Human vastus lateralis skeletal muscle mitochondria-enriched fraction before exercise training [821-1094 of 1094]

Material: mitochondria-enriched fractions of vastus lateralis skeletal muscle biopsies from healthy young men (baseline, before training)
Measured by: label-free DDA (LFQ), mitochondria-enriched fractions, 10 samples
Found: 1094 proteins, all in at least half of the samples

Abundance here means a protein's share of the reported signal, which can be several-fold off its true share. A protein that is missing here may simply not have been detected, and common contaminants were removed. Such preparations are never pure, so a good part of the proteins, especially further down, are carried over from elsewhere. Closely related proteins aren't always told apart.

821. Cofilin-1 (CFL1)  10 ppm, annotated in: nucleus and cytoplasm
822. Alpha-aminoadipic semialdehyde dehydrogenase (ALDH7A1)  10 ppm, annotated in: cytoplasm and cytosol
823. Coiled-coil domain-containing protein 127 (CCDC127)  10 ppm
824. Ubiquitin-conjugating enzyme E2 L3 (UBE2L3/UBE2L5)  10 ppm, annotated in: nucleus and cytoplasm
825. ADP-ribosylation factor-like protein 8B (ARL8B/ARL8A)  10 ppm, annotated in: late endosome membrane and lysosome
826. Dynamin-1-like protein (DNM1L)  10 ppm, annotated in: cytoplasm and cytosol
827. Leucine-rich repeat-containing protein 47 (LRRC47)  10 ppm
828. Vesicle-associated membrane protein-associated protein B/C (VAPB)  9.9 ppm, annotated in: endoplasmic reticulum
829. Large ribosomal subunit protein bL17m (MRPL17)  9.9 ppm, annotated in: mitochondrion
830. Optic atrophy 3 protein (OPA3)  9.9 ppm, annotated in: mitochondrion
831. Receptor expression-enhancing protein 5 (REEP5)  9.9 ppm, annotated in: endoplasmic reticulum and sarcoplasmic reticulum membrane
832. Polyadenylate-binding protein 4 (PABPC4/PABPC1)  9.9 ppm, annotated in: cytoplasm
833. Small ribosomal subunit protein uS8 (RPS15A)  9.9 ppm, annotated in: cytoplasm and nucleus
834. Histidine--tRNA ligase, mitochondrial (HARS2)  9.8 ppm, annotated in: mitochondrion
835. Prolargin (PRELP)  9.7 ppm, annotated in: secreted and extracellular space
836. ADP-ribosylation factor 1 (ARF1/ARF3/ARF5/…)  9.6 ppm, annotated in: Golgi and synapse
837. 2-oxoadipate dehydrogenase complex component E1 (DHTKD1)  9.6 ppm, annotated in: mitochondrion
838. LIM and SH3 domain protein 1 (LASP1)  9.6 ppm, annotated in: cytoplasm and cell cortex
839. CapZ-interacting protein (RCSD1)  9.6 ppm
840. Methylmalonyl-CoA epimerase, mitochondrial (MCEE)  9.4 ppm, annotated in: mitochondrion
841. Protein S100-A10 (S100A10)  9.3 ppm
842. Fructose-1,6-bisphosphatase isozyme 2 (FBP2)  9.3 ppm, annotated in: cell junction and cytoplasm
843. Pyruvate dehydrogenase phosphatase regulatory subunit, mitochondrial (PDPR)  9.2 ppm, annotated in: mitochondrion
844. Carbonyl reductase [NADPH] 1 (CBR1)  9.2 ppm, annotated in: cytoplasm
845. Mitochondrial import inner membrane translocase subunit Tim23 (TIMM23/TIMM23B)  9.1 ppm, annotated in: mitochondrion
846. A-kinase anchor protein 1, mitochondrial (AKAP1)  9.1 ppm, annotated in: mitochondrion
847. Fibronectin (FN1)  9.1 ppm, annotated in: secreted and extracellular space
848. Small ribosomal subunit protein eS7 (RPS7)  9.1 ppm, annotated in: cytoplasm and cytoskeleton
849. Elongation factor 1-delta (EEF1D)  9 ppm, annotated in: nucleus
850. Protein arginine methyltransferase NDUFAF7, mitochondrial (NDUFAF7)  9 ppm, annotated in: mitochondrion
851. Actin-binding LIM protein 2 (ABLIM2)  9 ppm, annotated in: cytoplasm
852. 55 kDa erythrocyte membrane protein (MPP1)  9 ppm, annotated in: cell membrane and cell projection
853. Calpain-1 catalytic subunit (CAPN1)  8.9 ppm, annotated in: cytoplasm and cell membrane
854. Small ribosomal subunit protein uS17 (RPS11)  8.9 ppm, annotated in: cytoplasm and nucleus
855. Collagen alpha-2(IV) chain (COL4A2)  8.8 ppm, annotated in: secreted and extracellular space
856. Iron-sulfur clusters transporter ABCB7, mitochondrial (ABCB7)  8.8 ppm, annotated in: mitochondrion
857. Large ribosomal subunit protein uL22m (MRPL22)  8.7 ppm, annotated in: mitochondrion
858. Small ribosomal subunit protein uS15m (MRPS15)  8.7 ppm, annotated in: mitochondrion
859. Ankyrin repeat domain-containing protein 2 (ANKRD2)  8.7 ppm, annotated in: cytoplasm and myofibril
860. Integrin beta-1 (ITGB1)  8.6 ppm, annotated in: cell membrane and cell projection
861. Malonyl-CoA decarboxylase, mitochondrial (MLYCD)  8.6 ppm, annotated in: cytoplasm and mitochondrion
862. D-2-hydroxyglutarate dehydrogenase, mitochondrial (D2HGDH)  8.6 ppm, annotated in: mitochondrion
863. Translation initiation factor IF-2, mitochondrial (MTIF2)  8.6 ppm, annotated in: mitochondrion
864. Thioredoxin reductase 2, mitochondrial (TXNRD2)  8.5 ppm, annotated in: mitochondrion
865. Acyl-protein thioesterase 1 (LYPLA1)  8.5 ppm, annotated in: cytoplasm and cell membrane
866. Cancer-related nucleoside-triphosphatase (NTPCR)  8.5 ppm
867. Mth938 domain-containing protein (AAMDC)  8.5 ppm, annotated in: cytoplasm
868. Stromal interaction molecule 1 (STIM1)  8.5 ppm, annotated in: cell membrane and endoplasmic reticulum
869. ATP-dependent Clp protease proteolytic subunit, mitochondrial (CLPP)  8.4 ppm, annotated in: mitochondrion
870. Regulator of microtubule dynamics protein 1 (RMDN1)  8.3 ppm, annotated in: cytoplasm and cytoskeleton
871. Putative elongation factor 1-alpha-like 3 (EEF1A1P5/EEF1A1)  8.3 ppm, annotated in: cytoplasm
872. Small ribosomal subunit protein eS8 (RPS8)  8.3 ppm, annotated in: cytoplasm and membrane
873. Alpha-soluble NSF attachment protein (NAPA)  8.2 ppm, annotated in: cell membrane
874. Nucleophosmin (NPM1)  8.2 ppm, annotated in: nucleus and nucleolus
875. Ras-related protein R-Ras2 (RRAS2)  8.2 ppm, annotated in: cell membrane and Golgi
876. Large ribosomal subunit protein uL23m (MRPL23)  8.2 ppm, annotated in: mitochondrion
877. Small ribosomal subunit protein uS11 (RPS14)  8.2 ppm, annotated in: cytoplasm and nucleus
878. Small ribosomal subunit protein eS17 (RPS17)  8.1 ppm, annotated in: cytoplasm and nucleus
879. NFU1 iron-sulfur cluster scaffold homolog, mitochondrial (NFU1)  8.1 ppm, annotated in: mitochondrion and cytoplasm
880. Sterol carrier protein 2 (SCP2)  8 ppm, annotated in: peroxisome and cytoplasm
881. SERPINE1 mRNA-binding protein 1 (SERBP1)  8 ppm, annotated in: cytoplasm and nucleus
882. Tyrosine--tRNA ligase, mitochondrial (YARS2)  8 ppm, annotated in: mitochondrion
883. Heme A synthase COX15 (COX15)  8 ppm, annotated in: mitochondrion
884. Large ribosomal subunit protein uL29m (MRPL47)  8 ppm, annotated in: mitochondrion
885. Cysteine and glycine-rich protein 1 (CSRP1)  8 ppm, annotated in: nucleus
886. Small ribosomal subunit protein eS19 (RPS19)  8 ppm, annotated in: cytoplasm and nucleus
887. Alpha-adducin (ADD1)  7.9 ppm, annotated in: cytoplasm and cytoskeleton
888. Transmembrane protein 205 (TMEM205)  7.9 ppm, annotated in: membrane
889. Mitochondrial import inner membrane translocase subunit Tim29 (TIMM29)  7.9 ppm, annotated in: mitochondrion
890. RNA-splicing ligase RtcB homolog (RTCB)  7.8 ppm, annotated in: nucleus and cytoplasm
891. Dual specificity mitogen-activated protein kinase kinase 3 (MAP2K3)  7.8 ppm
892. Sterol 26-hydroxylase, mitochondrial (CYP27A1)  7.8 ppm, annotated in: mitochondrion
893. Sodium/potassium-transporting ATPase subunit alpha-1 (ATP1A1)  7.8 ppm, annotated in: cell membrane and basolateral cell membrane
894. Large ribosomal subunit protein mL38 (MRPL38)  7.8 ppm, annotated in: mitochondrion
895. cAMP-dependent protein kinase type II-alpha regulatory subunit (PRKAR2A)  7.7 ppm, annotated in: cytoplasm and cell membrane
896. Endonuclease domain-containing 1 protein (ENDOD1)  7.7 ppm, annotated in: secreted
897. Kelch-like protein 31 (KLHL31)  7.7 ppm
898. ATP-dependent RNA helicase SUPV3L1, mitochondrial (SUPV3L1)  7.7 ppm, annotated in: nucleus and mitochondrion
899. Asparagine--tRNA ligase, cytoplasmic (NARS1)  7.6 ppm, annotated in: cytoplasm
900. Heat shock protein HSP 90-alpha (HSP90AA1)  7.6 ppm, annotated in: nucleus and cytoplasm
901. 14 kDa phosphohistidine phosphatase (PHPT1)  7.6 ppm, annotated in: cytoplasm
902. Large ribosomal subunit protein uL14 (RPL23)  7.6 ppm, annotated in: cytoplasm
903. Large ribosomal subunit protein uL1m (MRPL1)  7.5 ppm, annotated in: mitochondrion
904. Peptidyl-prolyl cis-trans isomerase B (PPIB)  7.5 ppm, annotated in: virion and endoplasmic reticulum
905. Essential MCU regulator, mitochondrial (SMDT1)  7.4 ppm, annotated in: mitochondrion
906. Serine hydrolase BPHL (BPHL)  7.4 ppm, annotated in: mitochondrion
907. Copper homeostasis protein cutC homolog (CUTC)  7.4 ppm, annotated in: cytoplasm and nucleus
908. Large ribosomal subunit protein uL10m (MRPL10)  7.3 ppm, annotated in: mitochondrion
909. Endoplasmin (HSP90B1)  7.3 ppm, annotated in: endoplasmic reticulum and sarcoplasmic reticulum lumen
910. Serine/threonine-protein phosphatase 2A 65 kDa regulatory subunit A alpha isoform (PPP2R1A)  7.2 ppm, annotated in: cytoplasm and nucleus
911. Muscular LMNA-interacting protein (MLIP)  7.2 ppm, annotated in: nucleus and pml body
912. Nicotinamide/nicotinic acid mononucleotide adenylyltransferase 3 (NMNAT3)  7.2 ppm, annotated in: mitochondrion
913. Small ribosomal subunit protein eS6 (RPS6)  7.1 ppm, annotated in: cytoplasm and nucleus
914. Large ribosomal subunit protein eL24 (RPL24)  7.1 ppm, annotated in: cytoplasm
915. Ubiquinol-cytochrome c reductase complex assembly factor 2 (UQCC2)  7.1 ppm, annotated in: mitochondrion
916. Aflatoxin B1 aldehyde reductase member 2 (AKR7A2)  7.1 ppm, annotated in: mitochondrion and Golgi
917. Large ribosomal subunit protein uL16m (MRPL16)  7 ppm, annotated in: mitochondrion
918. Large ribosomal subunit protein mL46 (MRPL46)  7 ppm, annotated in: mitochondrion
919. Transmembrane protein 43 (TMEM43)  7 ppm, annotated in: endoplasmic reticulum and nucleus
920. Alpha-protein kinase 3 (ALPK3)  7 ppm, annotated in: nucleus
921. Small ribosomal subunit protein eS24 (RPS24)  6.9 ppm, annotated in: cytoplasm and nucleus
922. Non-histone chromosomal protein HMG-17 (HMGN2/HMGN3)  6.9 ppm, annotated in: nucleus and cytoplasm
923. UPF0598 protein C8orf82 (C8orf82)  6.9 ppm
924. Ribonuclease inhibitor (RNH1)  6.9 ppm, annotated in: cytoplasm and nucleus
925. Lanosterol synthase (LSS)  6.9 ppm, annotated in: endoplasmic reticulum
926. Nexilin (NEXN)  6.9 ppm, annotated in: cytoplasm and cytoskeleton
927. Immunoglobulin heavy variable 3-66 (IGHV3-66/IGHV3-30-3/IGHV3-74/…)  6.9 ppm, annotated in: secreted and cell membrane
928. Large ribosomal subunit protein eL27 (RPL27)  6.8 ppm, annotated in: cytoplasm and cytosol
929. Small ribosomal subunit protein mS26 (MRPS26)  6.8 ppm, annotated in: mitochondrion
930. Polymerase delta-interacting protein 2 (POLDIP2)  6.7 ppm, annotated in: mitochondrion and nucleus
931. Large ribosomal subunit protein mL66 (MRPS18A)  6.6 ppm, annotated in: mitochondrion
932. Unconventional myosin-Ic (MYO1C)  6.6 ppm, annotated in: cytoplasm and nucleus
933. Emerin (EMD)  6.5 ppm, annotated in: nucleus
934. Mimecan (OGN)  6.5 ppm, annotated in: secreted and extracellular space
935. Small ribosomal subunit protein uS2m (MRPS2)  6.4 ppm, annotated in: mitochondrion
936. Surfeit locus protein 1 (SURF1)  6.4 ppm, annotated in: mitochondrion
937. Large ribosomal subunit protein uL18m (MRPL18)  6.4 ppm, annotated in: mitochondrion
938. Large ribosomal subunit protein eL14 (RPL14)  6.4 ppm, annotated in: cytoplasm
939. Alpha-1-antitrypsin (SERPINA1)  6.3 ppm, annotated in: secreted and endoplasmic reticulum
940. Glycine amidinotransferase, mitochondrial (GATM)  6.3 ppm, annotated in: mitochondrion and cytoplasm
941. Large ribosomal subunit protein eL13 (RPL13)  6.3 ppm, annotated in: cytoplasm
942. Protein disulfide-isomerase A3 (PDIA3)  6.2 ppm, annotated in: endoplasmic reticulum and melanosome
943. Phosphatidylserine lipase ABHD16A (ABHD16A)  6.2 ppm, annotated in: membrane
944. Clathrin heavy chain 1 (CLTC)  6.2 ppm, annotated in: cytoplasmic vesicle membrane and membrane
945. Small ribosomal subunit protein uS19 (RPS15)  6.2 ppm, annotated in: cytoplasm
946. Glutathione S-transferase Mu 2 (GSTM2)  6.1 ppm, annotated in: cytoplasm
947. Guanine nucleotide-binding protein G(s) subunit alpha isoforms short (GNAS)  6.1 ppm, annotated in: cell membrane
948. Small ribosomal subunit protein uS11m (MRPS11)  6 ppm, annotated in: mitochondrion
949. COX assembly mitochondrial protein homolog (CMC1)  6 ppm, annotated in: mitochondrion
950. Dehydrogenase/reductase SDR family member 7B (DHRS7B)  6 ppm, annotated in: endoplasmic reticulum
951. Lysine--tRNA ligase (KARS1)  6 ppm, annotated in: cytoplasm and cytosol
952. Protein disulfide-isomerase A6 (PDIA6)  5.9 ppm, annotated in: endoplasmic reticulum and cell membrane
953. Perilipin-5 (PLIN5)  5.9 ppm, annotated in: lipid droplet and cytoplasm
954. Cystatin-B (CSTB)  5.9 ppm, annotated in: cytoplasm and nucleus
955. C-1-tetrahydrofolate synthase, cytoplasmic (MTHFD1)  5.9 ppm, annotated in: cytoplasm
956. Proline-rich protein 33 (PRR33)  5.8 ppm
957. Cytosolic 5'-nucleotidase 1A (NT5C1A)  5.8 ppm, annotated in: cytoplasm
958. Large ribosomal subunit protein mL64 (GADD45GIP1)  5.8 ppm, annotated in: mitochondrion and nucleus
959. Iron-sulfur cluster assembly enzyme ISCU (ISCU)  5.8 ppm, annotated in: mitochondrion and cytoplasm
960. Protein ERGIC-53 (LMAN1)  5.8 ppm, annotated in: endoplasmic reticulum and Golgi
961. Cytochrome c oxidase assembly factor 1 homolog (COA1)  5.8 ppm, annotated in: mitochondrion
962. Ras-related protein Rab-18 (RAB18)  5.8 ppm, annotated in: endoplasmic reticulum and Golgi
963. Voltage-gated monoatomic cation channel TMEM109 (TMEM109)  5.7 ppm, annotated in: nucleus and endoplasmic reticulum
964. Ras-related protein Ral-A (RALA)  5.7 ppm, annotated in: cell membrane and cleavage furrow
965. Cysteine-rich protein 2 (CRIP2)  5.7 ppm
966. Deoxyribonuclease TATDN1 (TATDN1)  5.7 ppm, annotated in: nucleus
967. Complement C3 (C3)  5.5 ppm, annotated in: secreted and cell surface
968. Complement C1q subcomponent subunit C (C1QC)  5.5 ppm, annotated in: secreted and cell surface
969. Small ribosomal subunit protein eS10 (RPS10)  5.5 ppm, annotated in: cytoplasm and nucleus
970. Very-long-chain (3R)-3-hydroxyacyl-CoA dehydratase 1 (HACD1)  5.4 ppm, annotated in: endoplasmic reticulum
971. Citramalyl-CoA lyase, mitochondrial (CLYBL)  5.4 ppm, annotated in: mitochondrion
972. Malectin (MLEC)  5.4 ppm, annotated in: endoplasmic reticulum
973. Glutathione S-transferase P (GSTP1)  5.4 ppm, annotated in: cytoplasm and mitochondrion
974. Heterogeneous nuclear ribonucleoprotein D0 (HNRNPD)  5.4 ppm, annotated in: nucleus and cytoplasm
975. Asporin (ASPN)  5.3 ppm, annotated in: secreted and extracellular space
976. Phenylalanine--tRNA ligase alpha subunit (FARSA)  5.3 ppm, annotated in: cytoplasm
977. Armadillo repeat-containing protein 1 (ARMC1)  5.3 ppm, annotated in: cytoplasm and mitochondrion
978. HCLS1-associated protein X-1 (HAX1)  5.3 ppm, annotated in: mitochondrion and endoplasmic reticulum
979. Evolutionarily conserved signaling intermediate in Toll pathway, mitochondrial (ECSIT)  5.3 ppm, annotated in: cytoplasm and nucleus
980. Phosphatidylglycerophosphatase and protein-tyrosine phosphatase 1 (PTPMT1)  5.2 ppm, annotated in: mitochondrion
981. Dual specificity mitogen-activated protein kinase kinase 6 (MAP2K6)  5.2 ppm, annotated in: nucleus and cytoplasm
982. Large ribosomal subunit protein eL19 (RPL19)  5.1 ppm, annotated in: cytoplasm
983. Protein cordon-bleu (COBL)  5.1 ppm, annotated in: cell membrane and cytoplasm
984. Caveolae-associated protein 4 (CAVIN4)  5.1 ppm, annotated in: cytoplasm and myofibril
985. Tensin-1 (TNS1)  5.1 ppm, annotated in: cell surface and cell junction
986. Transgelin (TAGLN)  5.1 ppm, annotated in: cytoplasm
987. Large ribosomal subunit protein eL21 (RPL21)  5.1 ppm, annotated in: cytoplasm and cytosol
988. Chloride intracellular channel protein 5 (CLIC5)  5 ppm, annotated in: cytoplasm and cytoskeleton
989. Selenoprotein W (SELENOW)  5 ppm, annotated in: cytoplasm
990. Inositol monophosphatase 2 (IMPA2)  5 ppm, annotated in: cytoplasm
991. Protein-arginine deiminase type-2 (PADI2)  5 ppm, annotated in: cytoplasm
992. Carotenoid-cleaving dioxygenase, mitochondrial (BCO2)  5 ppm, annotated in: mitochondrion
993. Importin subunit alpha-3 (KPNA4)  5 ppm, annotated in: cytoplasm and nucleus
994. Histidine-rich glycoprotein (HRG)  4.9 ppm, annotated in: secreted
995. Long-chain fatty acid transport protein 1 (SLC27A1)  4.9 ppm, annotated in: cell membrane and endomembrane system
996. COX assembly mitochondrial protein 2 homolog (CMC2)  4.8 ppm, annotated in: mitochondrion
997. Large ribosomal subunit protein uL24m (MRPL24)  4.8 ppm, annotated in: mitochondrion
998. Large ribosomal subunit protein bL9m (MRPL9)  4.7 ppm, annotated in: mitochondrion
999. Collagen alpha-1(XV) chain (COL15A1)  4.6 ppm, annotated in: secreted and extracellular space
1000. Calcium-binding protein 39 (CAB39)  4.6 ppm, annotated in: cytoplasm
1001. Prostaglandin reductase 3 (PTGR3)  4.6 ppm, annotated in: peroxisome
1002. EH domain-containing protein 1 (EHD1)  4.6 ppm, annotated in: recycling endosome membrane and early endosome membrane
1003. Fructosamine-3-kinase (FN3K)  4.6 ppm
1004. Dehydrogenase/reductase SDR family member 4 (DHRS4)  4.5 ppm, annotated in: peroxisome and nucleus
1005. Ethylmalonyl-CoA decarboxylase (ECHDC1)  4.5 ppm, annotated in: cytoplasm and cytosol
1006. Choline dehydrogenase, mitochondrial (CHDH)  4.5 ppm, annotated in: mitochondrion
1007. Large ribosomal subunit protein mL43 (MRPL43)  4.5 ppm, annotated in: mitochondrion
1008. Very-long-chain 3-oxoacyl-CoA reductase (HSD17B12)  4.5 ppm, annotated in: endoplasmic reticulum
1009. Acyl-coenzyme A diphosphatase NUDT19 (NUDT19)  4.5 ppm, annotated in: peroxisome
1010. Large ribosomal subunit protein eL43 (RPL37A)  4.4 ppm, annotated in: cytoplasm
1011. Large ribosomal subunit protein uL2m (MRPL2)  4.4 ppm, annotated in: mitochondrion
1012. Structural maintenance of chromosomes protein 1A (SMC1A)  4.4 ppm, annotated in: nucleus and chromosome
1013. Guanine nucleotide-binding protein G(I)/G(S)/G(T) subunit beta-1 (GNB1)  4.3 ppm
1014. Vesicle-trafficking protein SEC22b (SEC22B)  4.3 ppm, annotated in: endoplasmic reticulum and Golgi
1015. Syntaxin-binding protein 3 (STXBP3)  4.3 ppm, annotated in: cytoplasm and cytosol
1016. Small ribosomal subunit protein eS27 (RPS27)  4.3 ppm, annotated in: cytoplasm and nucleus
1017. Large ribosomal subunit protein mL41 (MRPL41)  4.2 ppm, annotated in: mitochondrion
1018. B-cell receptor-associated protein 29 (BCAP29)  4.2 ppm, annotated in: endoplasmic reticulum
1019. Cytochrome c oxidase assembly factor 5 (COA5)  4.2 ppm
1020. Mitochondrial amidoxime reducing component 2 (MTARC2)  4.2 ppm, annotated in: mitochondrion and peroxisome
1021. Elongation factor 1-beta (EEF1B2)  4.2 ppm
1022. Large ribosomal subunit protein bL20m (MRPL20)  4.2 ppm, annotated in: mitochondrion
1023. Large ribosomal subunit protein mL48 (MRPL48)  4.1 ppm, annotated in: mitochondrion
1024. Large ribosomal subunit protein eL20 (RPL18A)  4.1 ppm, annotated in: cytoplasm
1025. ATP-dependent (S)-NAD(P)H-hydrate dehydratase (NAXD)  4 ppm, annotated in: mitochondrion
1026. Vesicle-associated membrane protein 3 (VAMP3/VAMP2)  4 ppm, annotated in: early endosome membrane and recycling endosome membrane
1027. Peptidyl-tRNA hydrolase 2, mitochondrial (PTRH2)  4 ppm, annotated in: mitochondrion
1028. Dehydrogenase/reductase SDR family member 7 (DHRS7)  4 ppm, annotated in: endoplasmic reticulum
1029. Large ribosomal subunit protein bL28m (MRPL28)  4 ppm, annotated in: mitochondrion
1030. Cytochrome b5 (CYB5A)  4 ppm, annotated in: endoplasmic reticulum and microsome membrane
1031. Amine oxidase [flavin-containing] A (MAOA)  4 ppm, annotated in: mitochondrion
1032. Transcriptional activator protein Pur-alpha (PURA)  3.9 ppm, annotated in: nucleus
1033. Translation factor GUF1, mitochondrial (GUF1)  3.8 ppm, annotated in: mitochondrion
1034. Protein kinase C theta type (PRKCQ)  3.8 ppm, annotated in: cytoplasm and cell membrane
1035. Dual specificity mitogen-activated protein kinase kinase 2 (MAP2K2)  3.8 ppm, annotated in: cytoplasm and membrane
1036. Heterogeneous nuclear ribonucleoprotein A1 (HNRNPA1)  3.7 ppm, annotated in: nucleus and cytoplasm
1037. Nondiscriminating glutamyl-tRNA synthetase EARS2, mitochondrial (EARS2)  3.7 ppm, annotated in: mitochondrion
1038. Mitogen-activated protein kinase kinase kinase 20 (MAP3K20)  3.7 ppm, annotated in: cytoplasm and nucleus
1039. von Willebrand factor A domain-containing protein 8 (VWA8)  3.7 ppm, annotated in: mitochondrion and peroxisome
1040. F-actin-capping protein subunit alpha-1 (CAPZA1)  3.6 ppm, annotated in: cytoplasm and cytoskeleton
1041. Aspartate--tRNA ligase, mitochondrial (DARS2)  3.6 ppm, annotated in: mitochondrion
1042. Poly [ADP-ribose] polymerase 1 (PARP1)  3.6 ppm, annotated in: chromosome and nucleus
1043. Malignant T-cell-amplified sequence 1 (MCTS1)  3.6 ppm, annotated in: cytoplasm
1044. Protein FAM136A (FAM136A)  3.6 ppm
1045. Large ribosomal subunit protein eL38 (RPL38)  3.5 ppm, annotated in: cytoplasm
1046. Laminin subunit beta-2 (LAMB2)  3.3 ppm, annotated in: secreted and extracellular space
1047. Protein FAM210B, mitochondrial (FAM210B)  3.3 ppm, annotated in: mitochondrion
1048. Smoothelin-like protein 2 (SMTNL2)  3.3 ppm
1049. EH domain-binding protein 1-like protein 1 (EHBP1L1)  3.3 ppm, annotated in: endosome
1050. Ribosomal protein eL42-like (RPL36AL/RPL36A)  3.3 ppm, annotated in: cytoplasm
1051. Malonyl-CoA-acyl carrier protein transacylase, mitochondrial (MCAT)  3.2 ppm, annotated in: mitochondrion
1052. Alanine aminotransferase 2 (GPT2)  3.2 ppm
1053. Protein NipSnap homolog 3A (NIPSNAP3A)  3.1 ppm, annotated in: cytoplasm and cytosol
1054. Lysozyme C (LYZ)  3.1 ppm, annotated in: secreted
1055. 14-3-3 protein beta/alpha (YWHAB)  3.1 ppm, annotated in: cytoplasm and melanosome
1056. Ubiquitin carboxyl-terminal hydrolase 14 (USP14)  3.1 ppm, annotated in: cytoplasm and cell membrane
1057. Glucose-6-phosphate exchanger SLC37A4 (SLC37A4)  3.1 ppm, annotated in: endoplasmic reticulum
1058. Mitochondrial potassium channel (CCDC51)  3.1 ppm, annotated in: mitochondrion
1059. Cysteine desulfurase (NFS1)  3 ppm, annotated in: mitochondrion and cytoplasm
1060. Tripeptidyl-peptidase 1 (TPP1)  3 ppm, annotated in: lysosome and melanosome
1061. 14-3-3 protein zeta/delta (YWHAZ)  2.9 ppm, annotated in: cytoplasm and melanosome
1062. Guanine nucleotide-binding protein G(i) subunit alpha-2 (GNAI2)  2.9 ppm, annotated in: cytoplasm and cytoskeleton
1063. Ribosome-recycling factor, mitochondrial (MRRF)  2.8 ppm, annotated in: mitochondrion
1064. Dihydropyrimidinase-related protein 2 (DPYSL2)  2.8 ppm, annotated in: cytoplasm and cytosol
1065. Large ribosomal subunit protein mL40 (MRPL40)  2.8 ppm, annotated in: mitochondrion
1066. Protein FAM185A (FAM185A)  2.8 ppm
1067. Isopentenyl-diphosphate Delta-isomerase 1 (IDI1)  2.8 ppm, annotated in: peroxisome
1068. Beta-adducin (ADD2)  2.7 ppm, annotated in: cytoplasm and cytoskeleton
1069. Y-box-binding protein 1 (YBX1)  2.7 ppm, annotated in: cytoplasm and nucleus
1070. RNA-binding protein FXR1 (FXR1)  2.6 ppm, annotated in: cytoplasm and cytoplasmic ribonucleoprotein granule
1071. Mitochondrial ubiquitin ligase activator of NFKB 1 (MUL1)  2.5 ppm, annotated in: mitochondrion and peroxisome
1072. Guanine nucleotide-binding protein G(I)/G(S)/G(O) subunit gamma-12 (GNG12)  2.5 ppm, annotated in: cell membrane
1073. NEDD8-conjugating enzyme Ubc12 (UBE2M)  2.5 ppm
1074. Small ribosomal subunit protein uS17m (MRPS17)  2.5 ppm, annotated in: mitochondrion
1075. Calcium load-activated calcium channel (TMCO1)  2.5 ppm, annotated in: endoplasmic reticulum and Golgi
1076. von Willebrand factor (VWF)  2.5 ppm, annotated in: secreted and extracellular space
1077. BCL2/adenovirus E1B 19 kDa protein-interacting protein 3 (BNIP3)  2.5 ppm, annotated in: mitochondrion
1078. Mitochondrial Rho GTPase 1 (RHOT1)  2.4 ppm, annotated in: mitochondrion
1079. Poly(rC)-binding protein 2 (PCBP2/PCBP3)  2.4 ppm, annotated in: nucleus and cytoplasm
1080. Membrane-associated progesterone receptor component 2 (PGRMC2)  2.4 ppm, annotated in: membrane and nucleus
1081. CDGSH iron-sulfur domain-containing protein 2 (CISD2)  2.4 ppm, annotated in: endoplasmic reticulum and mitochondrion
1082. Mitochondrial import inner membrane translocase subunit Tim10 B (TIMM10B)  2.4 ppm, annotated in: mitochondrion
1083. Collagen alpha-1(XVIII) chain (COL18A1)  2.3 ppm, annotated in: secreted and extracellular space
1084. Thioredoxin-related transmembrane protein 2 (TMX2)  2.2 ppm, annotated in: endoplasmic reticulum and mitochondrion
1085. Transmembrane emp24 domain-containing protein 10 (TMED10)  2.2 ppm, annotated in: endoplasmic reticulum and Golgi
1086. Blood group Rh(CE) polypeptide (RHCE/RHD)  2.2 ppm, annotated in: membrane
1087. Methylmalonic aciduria type A protein, mitochondrial (MMAA)  2.1 ppm, annotated in: mitochondrion and cytoplasm
1088. RNA transcription, translation and transport factor protein (RTRAF)  1.8 ppm, annotated in: nucleus and cytoplasm
1089. Acyl-CoA synthetase short-chain family member 3, mitochondrial (ACSS3)  1.8 ppm, annotated in: mitochondrion
1090. WD repeat-containing protein 1 (WDR1)  1.7 ppm, annotated in: cytoplasm and cytoskeleton
1091. Ras-related protein Rab-1A (RAB1A)  1.7 ppm, annotated in: Golgi and endoplasmic reticulum
1092. Cullin-associated NEDD8-dissociated protein 1 (CAND1)  1.5 ppm, annotated in: cytoplasm and nucleus
1093. Phosphatidylserine decarboxylase proenzyme, mitochondrial (PISD)  1.2 ppm, annotated in: mitochondrion and cytoplasm
1094. Mitochondrial potassium channel ATP-binding subunit (ABCB8)  1.2 ppm, annotated in: mitochondrion